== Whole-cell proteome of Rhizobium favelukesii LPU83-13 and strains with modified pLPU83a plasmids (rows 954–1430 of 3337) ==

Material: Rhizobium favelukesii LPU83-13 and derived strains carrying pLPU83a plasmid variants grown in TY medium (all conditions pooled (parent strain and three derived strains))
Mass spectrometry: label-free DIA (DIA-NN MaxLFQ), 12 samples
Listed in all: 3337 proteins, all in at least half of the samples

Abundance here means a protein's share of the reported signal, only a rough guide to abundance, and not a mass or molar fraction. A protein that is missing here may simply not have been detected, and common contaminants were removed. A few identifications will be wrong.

Gene	Name	Share (ppm)
aidB	Acyl-CoA dehydrogenase protein	170
nerA	N-ethylmaleimide reductase	170
fdsA	formate dehydrogenase	160
pckR	LacI family transcription regulator	160
dat	Probable branched-chain-amino-acid aminotransferase	160
dcd	dCTP deaminase	160
LPU83_pLPU83b_0434	HTH cro/C1-type domain-containing protein	160
ansA	Asparaginase	160
mgsA	Methylglyoxal synthase	160
LPU83_2689	AsmA family protein	160
glpK1	Glycerol kinase	160
LPU83_2159	Putative fumarylpyruvate hydrolase protein	160
LPU83_3721	Multidrug efflux transporter protein	160
LPU83_0686	Carboxymuconolactone decarboxylase-like domain-containing protein	160
LPU83_0716	DNA repair protein recN Recombination protein N	160
glsA	Glutaminase	160
LPU83_pLPU83d_1430	Transcriptional regulator	160
LPU83_3990	Putative nucleotide permease protein	160
LPU83_1291	Undecaprenyl-phosphate 4-deoxy-4-formamido-L-arabinose transferase	160
tlpA	Thiol:disulfide interchange protein	160
atpB	ATP synthase subunit a	160
gatC	Aspartyl/glutamyl-tRNA(Asn/Gln) amidotransferase subunit C	160
LPU83_0937	Glutathione S-transferase	160
LPU83_3517	Integral membrane protein	160
glgA	Glycogen synthase	160
LPU83_pLPU83d_0350	Nucleotidyltransferase-like domain-containing protein	160
LPU83_3700	Oxidoreductase, short chain dehydrogenase/reductase family	160
LPU83_1364	Uncharacterized protein	160
cysA2	Sulfate/thiosulfate import ATP-binding protein CysA 2	160
LPU83_1278	3-oxoacyl-acyl-carrier-protein synthase	160
qor5	Quinone oxidoreductase protein	160
LPU83_pLPU83d_0127	Nucleotide sugar dehydrogenase	160
prfB	Peptide chain release factor 2	160
LPU83_4064	Putative metalloprotease protein	160
pheA	prephenate dehydratase	160
LPU83_0638	ADP/GDP-polyphosphate phosphotransferase	160
tdk	Thymidine kinase	160
lipA1	17 kDa surface antigen	160
betB	Betaine aldehyde dehydrogenase	160
petR	Transcriptional regulatory protein walR	160
exoU	Succinoglycan biosynthesis glycosyltransferase	160
murE	UDP-N-acetylmuramoyl-L-alanyl-D-glutamate--2,6-diaminopimelate ligase	160
LPU83_0945	Phosphatase and actin regulator 4	160
repA1	Plasmid partitioning protein RepA	150
occT1	Octopine-binding periplasmic protein	150
serC	phosphoserine transaminase	150
LPU83_1771	Putative conserved protein	150
LPU83_pLPU83a_0034	Putative heavy metal translocating P-type ATPase	150
pyrC1	Dihydroorotase	150
exoP3	Succinoglycan biosynthesis transport protein ExoP	150
uxaC	Uronate isomerase	150
LPU83_pLPU83d_1906	Fumarylacetoacetate (FAA) hydrolase family protein	150
Gcdh	Glutaryl-CoA dehydrogenase, mitochondrial	150
LPU83_1106	Uncharacterized protein	150
exoV	Putative ExoV-like protein	150
LPU83_3774	Putative conserved protein	150
LPU83_pLPU83d_0768	Methyltransferase	150
ispB	Octaprenyl-diphosphate synthase	150
mscL	Large-conductance mechanosensitive channel	150
LPU83_3382	Cobalt transporter subunit CbtA	150
LPU83_pLPU83d_1724	IclR family transcriptional regulator	150
ubiE	Ubiquinone/menaquinone biosynthesis C-methyltransferase UbiE	150
LPU83_3690	Putative spermidine/putrescine ABC transporter, substrate-binding	150
rpmF	50S ribosomal protein L32	150
ispG	4-hydroxy-3-methylbut-2-en-1-yl diphosphate synthase (flavodoxin)	150
pfs	5'-methylthioadenosine/S-adenosylhomocysteinenucleosidase	150
LPU83_2774	N-formylglutamate amidohydrolase	150
LPU83_1907	Soluble pyridine nucleotide transhydrogenase	150
LPU83_2710	X-Pro aminopeptidase	150
LPU83_pLPU83d_0057	Putative D-xylulose reductase	150
LPU83_pLPU83d_1051	Uncharacterized protein	150
pepQ	Peptidase M24	150
aglG	Alpha-glucoside transport system permease protein aglG	150
LPU83_pLPU83c_0411	Leu/Ile/Val-binding protein homolog 1	150
LPU83_4170	Putative membrane dipeptidase protein	150
speB	Agmatinase	150
LPU83_3728	Short chain dehydrogenase	150
LPU83_2381	HTH-type transcriptional regulator hmrR Copper efflux regulator	150
secG	Protein-export membrane protein SecG	150
LPU83_0185	Putative sugar ABC transporter, substrate-binding protein	150
LPU83_2852	Glutathione-dependent formaldehyde-activating GFA	150
LPU83_1766	Protease synthase and sporulation negative regulatory protein	150
fucU	D-ribose pyranase	150
gmk	Guanylate kinase	150
LPU83_pLPU83d_1361	histidine kinase	150
plsX	Phosphate acyltransferase	140
LPU83_0565	Alcohol dehydrogenase GroES domain protein	140
bioA1	Putative aminotransferase	140
glgB	1,4-alpha-glucan branching enzyme GlgB	140
LPU83_4151	Isovaleryl-CoA dehydrogenase	140
LPU83_3672	Putative HTH-type transcriptional regulator yvkB	140
LPU83_pLPU83b_0061	GCN5-like N-acetyltransferase	140
appD	Dipeptide transport ATP-binding protein dppD	140
LPU83_2484	TatD DNase family protein	140
LPU83_4100	Putative transcriptional regulator protein, LuxR family	140
LPU83_2636	Endonuclease/exonuclease/phosphatase	140
LPU83_pLPU83d_1388	STAS domain-containing protein	140
LPU83_1827	PilZ domain-containing protein	140
LPU83_3478	DUF1192 domain-containing protein	140
LPU83_1075	Putative processing protease protein	140
pyrB	Aspartate carbamoyltransferase	140
trpF	N-(5'-phosphoribosyl)anthranilate isomerase	140
LPU83_3055	Circularly permuted ATPgrasp domain-containing protein	140
rpe	Ribulose-phosphate 3-epimerase	140
LPU83_pLPU83c_0420	Zinc-binding alcohol dehydrogenase	140
LPU83_2385	DUF1489 family protein	140
mmgC	Acyl-CoA dehydrogenase	140
LPU83_pLPU83c_0466	Putative HTH-type transcriptional regulator in instable DNA locus ORF 1	140
LPU83_4184	pyridoxal kinase	140
LPU83_0904	Putative HTH-type transcriptional regulator in lacX 3'region ORF3	140
LPU83_pLPU83d_0151	Extracellular solute-binding protein	140
LPU83_0570	D-threo-aldose 1-dehydrogenase	140
LPU83_pLPU83d_1441	Beta-xylanase	140
LPU83_pLPU83d_0929	HTH tetR-type domain-containing protein	140
LPU83_3727	Phytanoyl-CoA dioxygenase	140
hrcA	Heat-inducible transcription repressor HrcA	140
LPU83_0069	Putative transcriptional regulator protein	140
pyrC3	Dihydroorotase	140
LPU83_3643	N-acetyltransferase domain-containing protein	140
LPU83_pLPU83a_0057	Transcriptional regulator NgrR, LuxR family	140
csaA	tRNA-binding domain-containing protein	140
LPU83_pLPU83d_1462	YbaK/aminoacyl-tRNA synthetase-associated domain-containing protein	140
LPU83_2356	DoxX family protein	140
hutH3	Histidine ammonia-lyase	140
ribA	3,4-dihydroxy-2-butanone 4-phosphate synthase	140
LPU83_3486	MotA/TolQ/ExbB proton channel domain-containing protein	140
LPU83_1483	Uncharacterized protein	140
LPU83_2261	ABC-type transport auxiliary lipoprotein component domain-containing protein	140
cyaG	Adenylate cyclase protein	140
cobT3	Cobalamin biosynthesis protein	140
cynT	Carbonic anhydrase	140
nagZ	Beta-N-acetylhexosaminidase	140
LPU83_0341	Putative conserved protein	140
truB	tRNA pseudouridine synthase B	140
LPU83_0647	GcrA cell cycle regulator	140
LPU83_2146	ABC transporter	140
omp5	Outer membrane lipoprotein omp19 homolog	140
LPU83_pLPU83b_0471	DUF1778 domain-containing protein	130
psuG	Pseudouridine-5'-phosphate glycosidase	130
glpR	Glycerol-3-phosphate regulon repressor	130
LPU83_3778	Putative oxidoreductase protein	130
LPU83_4031	Putative transcriptional regulator protein, GntR family	130
pmtA	Phosphatidylethanolamine N-methyltransferase/phosphatidyl-N-methylethanolamine N-methyltransferase protein	130
LPU83_pLPU83c_0482	DUF2277 domain-containing protein	130
pheS	Phenylalanine--tRNA ligase alpha subunit	130
rpoH1	RNA polymerase sigma factor RpoH	130
prmA	Ribosomal protein L11 methyltransferase	130
betA	Oxygen-dependent choline dehydrogenase	130
yeaG	PrkA AAA domain-containing protein	130
pstB	Phosphate transport system ATP-binding protein	130
LPU83_pLPU83c_0510	Putative D,D-dipeptide-binding periplasmic protein ddpA	130
xdhB	Xanthine dehydrogenase large subunit	130
LPU83_3587	Transglutaminase-like domain-containing protein	130
uxuA	Mannonate dehydratase	130
LPU83_pLPU83d_0137	Cyclic nucleotide-binding protein	130
paaK	Phenylacetate-coenzyme A ligase	130
LPU83_0492	Putative conserved protein	130
LPU83_1101	Lipoprotein	130
proC	Pyrroline-5-carboxylate reductase	130
cobN	Cobalamin biosynthesis protein	130
LPU83_pLPU83d_0002	Plasmid partitioning protein RepB	130
LPU83_2642	Aminotransferase class I/classII domain-containing protein	130
LPU83_1397	Aldo-keto reductase family 1 member C1 homolog	130
LPU83_pLPU83d_0772	ABC-type dipeptide transport system, periplasmic component	130
hemE	Uroporphyrinogen decarboxylase	130
LPU83_1481	HTH-type transcriptional regulator hmrR Copper efflux regulator	130
LPU83_1319	Inositol 2-dehydrogenase/D-chiro-inositol 3-dehydrogenase	130
cyaA	Adenylate cyclase protein	130
macB1	ATP-binding/permease protein	130
LPU83_0858	Acetoacetyl-CoA synthetase	130
LPU83_0253	Putative peptide ABC transporter, ATP binding protein	130
LPU83_pLPU83c_0534	D-ribose-binding periplasmic protein	130
fabG1	3-oxoacyl-[acyl-carrier-protein] reductase	130
LPU83_2583	ATP-binding protein	130
LPU83_1146	27 kDa antigen Cfp30B	130
aapM	Inner membrane amino-acid ABC transporter permease protein yhdY	130
LPU83_1073	Putative sensory box/GGDEF family protein	130
LPU83_3415	Putative HTH-type transcriptional regulator PA4778	130
xylG	D-xylose transport system ATP-binding protein	130
LPU83_pLPU83b_0164	Putative peptide ABC transporter periplasmic-binding protein y4tO	130
argJ	Arginine biosynthesis bifunctional protein ArgJ	130
LPU83_0626	Protein smf	130
tatB	Sec-independent protein translocase protein TatB	130
minE	Cell division topological specificity factor	130
LPU83_1670	Ribonuclease J 1	130
ybeY	Endoribonuclease YbeY	130
LPU83_3616	Cytochrome c oxidase subunit IV bacterial aa3 type domain-containing protein	130
sgcQ	Putative sgc region protein SgcQ	130
LPU83_1435	Molybdopterin oxidoreductase	130
LPU83_pLPU83d_1902	ABC-type sugar transport system, periplasmic component	120
fliN	Flagellar motor switch protein FliN	120
LPU83_1374	Glutathione-dependent formaldehyde-activating enzyme	120
LPU83_3567	histidinol-phosphatase	120
exoF	Exopolysaccharide production protein exoF	120
rirA	HTH-type transcriptional regulator nsrR	120
mfd	Transcription-repair-coupling factor	120
phoU	Phosphate-specific transport system accessory protein PhoU	120
dppC1	Dipeptide transport system permease protein dppC	120
napA	Periplasmic nitrate reductase	120
aspH	Aspartyl/asparaginyl beta-hydroxylase	120
cfa	Cyclopropane-fatty-acyl-phospholipid synthase	120
LPU83_pLPU83d_0015	Putative dehydrogenase	120
ribH	6,7-dimethyl-8-ribityllumazine synthase	120
mrcA	Penicillin-binding protein 1A	120
LPU83_pLPU83c_0334	Antitoxin Xre/MbcA/ParS-like toxin-binding domain-containing protein	120
ftsA	Cell division protein FtsA	120
murG	UDP-N-acetylglucosamine--N-acetylmuramyl-(pentapeptide) pyrophosphoryl-undecaprenol N-acetylglucosamine transferase	120
ilvA3	Threonine dehydratase	120
hemC	Porphobilinogen deaminase	120
LPU83_3056	DUF403 domain-containing protein	120
LPU83_pLPU83b_0324	Putative replication protein A	120
LPU83_1865	Long-chain fatty acid transport protein	120
LPU83_3717	Sensor protein QseC	120
oppF	Oligopeptide ABC transporter, ATP-binding protein	120
LPU83_pLPU83b_0470	Acetyltransferase	120
cocE	Cocaine esterase	120
lpxB	Lipid-A-disaccharide synthase	120
LPU83_pLPU83d_0750	Uncharacterized protein	120
LPU83_pLPU83a_0063	Uncharacterized protein	120
LPU83_2027	FkbM family methyltransferase	120
LPU83_3452	Cytochrome c	120
LPU83_0567	Ribose transport system ATP-binding protein	120
LPU83_4071	ABC transporter ATP-binding protein	120
nadE	Glutamine-dependent NAD(+) synthetase	120
LPU83_4195	Propionyl-CoA synthetase	120
LPU83_2992	CREG-like beta-barrel domain-containing protein	120
LPU83_3970	Phosphinothricin acetyltransferase	120
repA	Putative replication protein A	120
nuoB	NADH-quinone oxidoreductase subunit B	120
LPU83_4048	Seryl-tRNA synthetase	120
ddhB	CDP-glucose 4,6-dehydratase	120
LPU83_pLPU83d_0147	Putative oxidoreductase, aryl-alcohol dehydrogenase like protein	120
LPU83_1180	Alcohol dehydrogenase	120
hisB	Imidazoleglycerol-phosphate dehydratase	120
minC	Probable septum site-determining protein MinC	120
era	GTPase Era	120
LPU83_0028	Nucleotidyltransferase protein	120
cobI	Precorrin-2 C(20)-methyltransferase	120
LPU83_2260	Laminin subunit alpha-2 Laminin M chain	120
LPU83_pLPU83c_0004	Uncharacterized protein	120
radA	DNA repair protein RadA	120
LPU83_2174	Acyl-CoA hydrolase protein	120
LPU83_1660	Putative conserved protein	120
uxuB	D-mannonate oxidoreductase protein	120
LPU83_pLPU83d_1923	Uncharacterized protein	120
def1	Peptide deformylase	120
LPU83_pLPU83d_0586	Putative ABC transporter ATP-binding protein y4oS	110
xdhA	Xanthine dehydrogenase small subunit	110
LPU83_1245	Activator of Hsp90 ATPase homologue 1-like C-terminal domain-containing protein	110
codA3	Cytosine deaminase	110
ubiF	2-octaprenyl-3-methyl-6-methoxy-1,4-benzoquinol hydroxylase protein	110
LPU83_1064	Putative conserved protein	110
LPU83_3694	Aminobutyraldehyde dehydrogenase	110
hisC1	Histidinol-phosphate aminotransferase	110
ureA	Urease subunit gamma	110
LPU83_pLPU83d_0180	Putative sugar epimerase	110
LPU83_1078	Putative diacylglycerol kinase catalytic region	110
aroE	Shikimate dehydrogenase (NADP(+))	110
LPU83_3246	Multidrug resistance protein mdtA Multidrug transporter mdtA	110
LPU83_2795	Uncharacterized protein	110
dgt	Deoxyguanosinetriphosphate triphosphohydrolase-like protein	110
oppD	Oligopeptide ABC transporter, ATP-binding protein	110
map	Methionine aminopeptidase	110
LPU83_0343	Methylated-DNA-[protein]-cysteine S-methyltransferase protein	110
plsC	Phospholipid/glycerol acyltransferase	110
plsY	Glycerol-3-phosphate acyltransferase	110
tyrA	chorismate mutase	110
LPU83_pLPU83d_1799	ThuA-like domain-containing protein	110
aroQ	3-dehydroquinate dehydratase	110
deaD	Cold-shock DEAD box protein A homolog	110
LPU83_0552	Alpha/beta hydrolase fold	110
LPU83_3632	Vegetative incompatibility protein HET-E-1	110
LPU83_1275	Chaperone protein dnaK Heat shock protein 70	110
hisA	1-(5-phosphoribosyl)-5-[(5-phosphoribosylamino)methylideneamino] imidazole-4-carboxamide isomerase	110
LPU83_0086	Putative SAM-dependent methyltransferase	110
LPU83_3786	Acetyltransferase	110
ybgC	Acyl-CoA thioester hydrolase ybgC	110
LPU83_pLPU83d_1940	Response regulator containing a CheY-like receiver domain and an HTH DNA-binding domain	110
bla	Beta-lactamase	110
LPU83_3209	N-acetyltransferase domain-containing protein	110
LPU83_pLPU83c_0255	Alpha-L-fucosidase	110
LPU83_2294	Inositol monophosphatase	110
LPU83_0340	Arsenate reductase protein	110
LPU83_1355	Uncharacterized protein	110
LPU83_1625	Enoyl-CoA hydratase	110
senC	Protein SCO2, mitochondrial	110
LPU83_pLPU83d_1615	LacI family transcription regulator	110
LPU83_pLPU83b_0310	REase AHJR-like domain-containing protein	110
fdsG	Formate dehydrogenase subunit gamma	110
pdxH	Pyridoxine/pyridoxamine 5'-phosphate oxidase	110
LPU83_1793	Putative substrate-binding component of ABC transporter	110
LPU83_4168	Ribose/galactose/methyl galactoside import ATP-binding protein	110
LPU83_1638	Unspecific monooxygenase	110
LPU83_3281	Putative epoxide hydrolase protein	110
cheW5	Chemotaxis protein	110
recR	Recombination protein RecR	110
htpX	Protease HtpX homolog	110
bkdR3	Bkd operon transcriptional regulator	110
ilvH	Acetolactate synthase small subunit	110
gpmB1	Phosphoglycerate mutase	110
LPU83_pLPU83c_0418	Short-chain dehydrogenase/reductase SDR	110
rfbF	Putative glucose-1-phosphate cytidylyltransferase protein	110
dnaX	DNA polymerase III subunit gamma/tau	100
tag	DNA-3-methyladenine glycosylase I	100
LPU83_3014	Activator of Hsp90 ATPase homologue 1-like C-terminal domain-containing protein	100
paaG	1,2-epoxyphenylacetyl-CoA isomerase	100
cpaF	Putative pilus assembly secretion ATP-binding protein	100
sufE	Putative sufE-like protein R01000	100
LPU83_0636	Nitronate monooxygenase domain-containing protein	100
phoB	Phosphate regulon transcriptional regulatory protein PhoB	100
mexE	Multidrug resistance protein mdtA Multidrug transporter mdtA	100
LPU83_0942	Pyridoxal phosphate phosphatase PLP phosphatase	100
aspB5	Aminotransferase class I/classII domain-containing protein	100
lacZ	Glycoside hydrolase family 2 TIM barrel	100
LPU83_4011	Putative conserved protein	100
fdsD	Formate dehydrogenase, delta subunit	100
ptxR	LysR family transcriptional regulator	100
ftsY	Signal recognition particle receptor FtsY	100
nanEK	Putative N-acetylmannosamine-6-phosphate 2-epimerase	100
gstA3	Glutathione S-transferase	100
LPU83_1409	Lipopolysaccharide export system permease protein lptG	100
dxr	1-deoxy-D-xylulose 5-phosphate reductoisomerase	100
LPU83_2869	Zinc protease protein	100
LPU83_2536	Uroporphyrin-III C-methyltransferase	100
dacF1	D-alanyl-D-alanine carboxypeptidase (Penicillin-binding protein 5/6)	100
LPU83_pLPU83b_0177	Transcriptional regulator	100
LPU83_1817	Putative conserved protein	100
LPU83_0030	histidine kinase	100
LPU83_2915	Protein midA homolog, mitochondrial	100
fadA	Acetyl-CoA C-acetyltransferase	100
LPU83_3910	Putative cytochrome b561 protein	100
pgsA	CDP-diacylglycerol-glycerol-3-phosphate 3-phosphatidyltransferase	100
LPU83_2948	Uncharacterized protein	100
repB3	Putative replication protein B	100
LPU83_0171	Sugar ABC transporter, ATP binding protein	100
petP	HTH-type transcriptional regulator petP	100
cobO	Corrinoid adenosyltransferase	100
rLmB	RNA methyltransferase, TrmH family	100
kdsB2	3-deoxy-manno-octulosonate cytidylyltransferase protein	100
LPU83_2340	UPF0195 protein	100
LPU83_2130	Hydroxymyristoyl-[acyl-carrier-protein]dehydratase	100
LPU83_pLPU83d_0103	3-oxoacyl-[acyl-carrier-protein] reductase	100
LPU83_0767	Inner membrane protein ybaL	100
LPU83_pLPU83d_1865	Formiminoglutamate deiminase	100
hspD	Small heat shock protein	100
LPU83_pLPU83c_0209	Multiple sugar transport system substrate-binding protein	100
LPU83_3969	Putative conserved protein	100
LPU83_0373	Putative iron-regulated protein	99
lasT	tRNA (cytidine/uridine-2'-O-)-methyltransferase TrmJ	99
LPU83_2454	Transmembrane protein	99
aldR	Leucine-responsive transcriptional regulator	99
secD3	Multifunctional fusion protein	99
LPU83_pLPU83d_1784	Transcriptional regulator	99
chvG	histidine kinase	99
LPU83_3163	HTH-type transcriptional regulator rutR Rut operon repressor	99
LPU83_2596	Alpha/beta hydrolase fold	99
LPU83_pLPU83b_0422	Spermidine/putrescine-binding periplasmic protein ABC transporter component	99
LPU83_pLPU83d_1460	Glycosyltransferase involved in LPS biosynthesis	99
LPU83_pLPU83d_1456	Glycosyl transferase possibly involved in lipopolysaccharide synthesis	99
LPU83_pLPU83b_0274	Acyl-homoserine-lactone synthase	99
LPU83_0408	Putative LysR family transcriptional regulator	99
ruvA	Holliday junction branch migration complex subunit RuvA	99
LPU83_pLPU83d_1525	Nitrogen assimilation regulatory protein	99
LPU83_0679	Dihydroorotate dehydrogenase	99
LPU83_3773	Putative transmembrane oxidoreductase protein	99
LPU83_4000	Putative cAMP-dependent kinase protein	98
LPU83_0807	Putative UDP-N-acetylglucosamine-peptide N-acetylglucosaminyltransferase SEC	98
pccA	propionyl-CoA carboxylase	98
maf1	7-methyl-GTP pyrophosphatase	98
ntrB	histidine kinase	98
LPU83_2960	Putative N-acetyltransferase yjhQ	98
LPU83_0857	AsmA protein	98
sun	Fmu (Sun) domain protein	98
glcF	Glycolate oxidase iron-sulfur subunit	98
kpsF	KpsF/GutQ family protein	98
gsiA1	Glutathione import ATP-binding protein GsiA	97
smoK	Sorbitol/mannitol ABC transporter, ATP-binding protein	97
yagR	Xanthine dehydrogenase YagR molybdenum-binding subunit	97
purD	Phosphoribosylamine--glycine ligase	97
pcm7	Protein-L-isoaspartate O-methyltransferase	97
gabD5	Succinate-semialdehyde dehydrogenase	97
LPU83_pLPU83a_0146	Dienelactone hydrolase-related enzyme	97
gcvT1	Aminomethyltransferase	96
panC	Pantothenate synthetase	96
LPU83_3588	DUF403 domain-containing protein	96
proB	Glutamate 5-kinase	96
pucM	5-hydroxyisourate hydrolase	96
acrF3	Efflux pump membrane transporter	96
LPU83_2765	UPF0076 protein	96
actR	Acid tolerance regulatory protein ActR	96
modA	Molybdate-binding periplasmic protein	96
rlmE	Ribosomal RNA large subunit methyltransferase E	96
cya1	Adenylate cyclase protein	95
LPU83_pLPU83d_1077	Glycosyltransferase	95
tesB	Acyl-CoA thioesterase II	95
LPU83_pLPU83d_1043	Glycosyltransferase	95
ecfE	Zinc metalloprotease	95
LPU83_pLPU83a_0145	DUF3800 domain-containing protein	94
engA	GTPase Der	94
LPU83_pLPU83c_0540	Transcriptional regulator NanR	94
old	Overcoming lysogenization defect protein	94
LPU83_1951	Putative conserved protein	94
LPU83_pLPU83d_1582	Pyrroline-5-carboxylate reductase	93
folE	GTP cyclohydrolase 1	93
LPU83_0071	Transposase is4 family protein	93
LPU83_pLPU83d_1562	2,4-dihydroxyhept-2-ene-1,7-dioic acid aldolase	93
LPU83_3223	GCN5-related N-acetyltransferase	93
LPU83_0953	Inositol monophosphatase	93
LPU83_0512	Putative hydrolase protein	92
LPU83_pLPU83c_0156	MEKHLA domain-containing protein	92
LPU83_0423	Short chain dehydrogenase	92
ropA3	Porin	92
LPU83_0964	2-dehydro-3-deoxygalactonokinase	92
selO	Protein adenylyltransferase SelO	92
LPU83_2235	Abhydrolase domain-containing protein 12B	92
ppk	Polyphosphate kinase	92
LPU83_2036	Putative conserved protein	91
mmsB	3-hydroxyisobutyrate dehydrogenase	91
dapAf2	Dihydrodipicolinate synthase	91
tmk	Thymidylate kinase	91
LPU83_2041	NADP-dependent L-sorbosone dehydrogenase protein	91
nagA	N-acetylglucosamine-6-phosphate deacetylase	91
ppdK	Pyruvate, phosphate dikinase	91
exsI	XRE family transcriptional regulator	91
pncA	Nicotinamidase/pyrazinamidase	91
aglA3	Alpha-glucosidase	91
flaB	Flagellin	90
LPU83_pLPU83c_0119	Addiction module toxin, RelE/StbE family	90
LPU83_0188	Putative conserved protein	90
LPU83_2973	Periplasmic ligand-binding sensor protein	90
dppF3	ABC transporter	90
LPU83_pLPU83a_0050	YjzC-like protein	90
uvrD	DNA 3'-5' helicase	90
betC	Choline sulfatase protein	90
ispDF	Bifunctional enzyme IspD/IspF	90
LPU83_pLPU83d_0481	ABC-type nitrate/sulfonate/bicarbonate transport system, periplasmic component	90
LPU83_0255	Putative peptide ABC transporter, permease protein	90
rmrA1	Multidrug resistance protein K	90
dppA	Periplasmic dipeptide transport protein Dipeptide-binding protein	90
flgE	Flagellar hook protein FlgE	90
kdtA	3-deoxy-D-manno-octulosonic acid transferase	89
LPU83_pLPU83d_1572	IS66 insertion sequence transposase protein	89
tyrC	Cyclohexadienyl dehydrogenase	89
trpC	Indole-3-glycerol phosphate synthase	89
LPU83_1417	ATP-binding cassette, sub-family F, member 3	89
pdxA1	4-hydroxythreonine-4-phosphate dehydrogenase	89
fadJ	3-hydroxyacyl-CoA dehydrogenase	89
LPU83_1087	SnoaL-like domain-containing protein	89
LPU83_4041	Malate/L-lactate dehydrogenase family protein	89
ialA	RNA pyrophosphohydrolase	88
glnT	Glutamine synthetase	88
matA	Malonyl-CoA decarboxylase	88
LPU83_pLPU83c_0143	Putative binding protein BruAb2_0484	88
kefA	Putative mscS family protein	88
LPU83_pLPU83d_1318	ABC transporter substrate-binding protein	88
ndh	NADH dehydrogenase	88
azuPf	Pseudoazurin blue-copper protein	87
cysE	Serine acetyltransferase	87
LPU83_pLPU83c_0155	Uncharacterized protein	87
yuxG	Putative oxidoreductase yuxG	87
LPU83_pLPU83c_0046	Putative ABC transporter-binding protein DR_1438	87
rrpX	Peroxide stress-activated histidine kinase mak1	87
pccB	Propionyl-CoA carboxylase beta chain	86
LPU83_0952	Inositol monophosphatase	86
mcpT	Methyl-accepting chemotaxis sensory transducer	86
LPU83_pLPU83c_0456	NUDIX hydrolase	86
LPU83_3241	Uncharacterized protein	86
LPU83_2767	DUF4432 domain-containing protein	86
lpsL	NAD-dependent epimerase/dehydratase	86
LPU83_1482	HAD-superfamily hydrolase, subfamily IA, variant 3	86
luxA	Oxidoreductase protein	86
recJ	Single-stranded-DNA-specific exonuclease RecJ	86
LPU83_1822	Short-chain dehydrogenase/reductase SDR	86
LPU83_3780	Putative amidohydrolase protein	86
gcp	tRNA N6-adenosine threonylcarbamoyltransferase	85
LPU83_pLPU83d_0933	Transcriptional regulator	85
LPU83_3929	Putative conserved protein	85